**Saccharomyces cerevisiae COX4 Cytochrome c oxidase subunit 4, mitochondrial [P04037]**

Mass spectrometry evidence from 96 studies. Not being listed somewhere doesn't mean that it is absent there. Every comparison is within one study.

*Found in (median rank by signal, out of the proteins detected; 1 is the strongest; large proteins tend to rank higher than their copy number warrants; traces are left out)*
* colonies — no. 15 of 2500 (1 study)
* meiotic cells — no. 160 of 2600 (1 study)
* cultured cells — no. 550 of 3100 (72 studies, middle half 320 to 960)
* yeast bread (Triticum aestivum with Saccharomyces cerevisiae) — no. 400 of 1400 (1 study)

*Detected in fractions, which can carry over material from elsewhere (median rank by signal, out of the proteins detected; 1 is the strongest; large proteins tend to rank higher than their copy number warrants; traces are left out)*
* cultured cells, mitochondria — no. 80 of 2600 (7 studies, 24 to 270)
* cultured cells, 3,000 g pellet — no. 130 of 3900 (1 study)
* cultured cells, 1,000 g pellet — no. 150 of 3900 (1 study)
* cultured cells, 6,000 g pellet — no. 320 of 4000 (1 study)
* cultured cells, insoluble fraction — no. 360 of 2800 (1 study)
* cultured cells, vacuoles — no. 270 of 1600 (4 studies, 210 to 330)
* cultured cells, soluble fraction — no. 360 of 2700 (1 study)
* cultured cells, nucleus — no. 490 of 3400 (2 studies, 140 to 830)

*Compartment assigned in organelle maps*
* mitochondrion — yeast cells

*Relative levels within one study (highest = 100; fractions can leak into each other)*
* fractions of cultured cells: 3,000 g pellet 100, 1,000 g pellet 79, 6,000 g pellet 27, 12,000 g pellet 1

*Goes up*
* glycerol-evolved clones vs parental strain, grown in the glycerol evolution medium, in diploid wine yeast Saccharomyces cerevisiae cultures grown in the glycerol evolution medium (glycerol, phenylalanine, threonine): 2.5-fold (n=3)
* Hsf1 depletion with Msn2/Msn4 deletion vs wild type, at 42 °C for 60 min, in Saccharomyces cerevisiae cells: 1.9-fold (n=3)
* 2 h glycerol at 37°C vs glucose, wild type, in Saccharomyces cerevisiae BY4741 cells: 1.8-fold (n=4)
* desiccated and rehydrated soluble fraction vs total lysate, in clarified lysate of Saccharomyces cerevisiae BY4742 cells from log-phase culture: 1.5-fold (n=3)
* ethanol vs glucose as carbon source, wild type, in Saccharomyces cerevisiae cells: 4.8-fold (n=4)
* oleate vs glucose as carbon source, in whole cells of Saccharomyces cerevisiae strain BY4741: 2.3-fold (n=4)

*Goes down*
* ups1Δ vs wild type, in Saccharomyces cerevisiae cells grown in synthetic complete glucose medium: 3.8-fold (n=4)
* 42 °C for 60 min vs 25 °C, Hsf1-depleted Msn2/4-deleted cells, in Saccharomyces cerevisiae cells: 1.6-fold (n=3)
* 37 °C for 60 min vs 25 °C, Hsf1-depleted Msn2/4-deleted cells, in Saccharomyces cerevisiae cells: 2.1-fold (n=3)
* 2 h recovery vs YPE growth, wild type, in Saccharomyces cerevisiae cells: 2.1-fold (n=3)
* 10 h vs 0 h in sporulation medium, in diploid SK1 budding yeast cells: 1.6-fold (n=3)
* 8 mM DTT (2 h) vs untreated, in whole-cell homogenate of Saccharomyces cerevisiae (strain SSY122) cells grown in SCD medium: 2.1-fold (n=3)

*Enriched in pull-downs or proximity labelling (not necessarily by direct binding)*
* His-Hsc82 pull-down vs untagged strain pull-down, in cobalt-affinity pull-downs from UV-irradiated Saccharomyces cerevisiae W303 cells: quantified only in His-Hsc82 WT (n=3)
* His-Hsp90-Bpa pull-down vs untagged strain pull-down, in cobalt-affinity pull-downs from UV-irradiated Saccharomyces cerevisiae W303 cells: quantified only in Hsp90-Bpa (n=3)
* Cdc48-FLAG pull-down vs untagged control, at 48 h of growth, in anti-FLAG pull-downs from Saccharomyces cerevisiae cells: 2.3-fold (n=4)
* Mic60-PA pull-down vs untagged wild-type control, in Protein A affinity purifications from Saccharomyces cerevisiae mitochondria: 10-fold (n=4)
* intermembrane space APEX vs no APEX, wild type, in streptavidin pull-downs of biotinylated proteins from isolated mitochondria of Saccharomyces cerevisiae: 4.1-fold (n=4)
* Aim11-HA pull-down vs empty vector, in anti-HA immunoprecipitates from isolated mitochondria of Saccharomyces cerevisiae: 7.7-fold (n=2)

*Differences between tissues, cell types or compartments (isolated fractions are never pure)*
* Elo3-isolated ER membranes vs whole cell lysate, in Saccharomyces cerevisiae cells expressing Elo3 bait grown in SCD complete medium: 2-fold higher (n=3)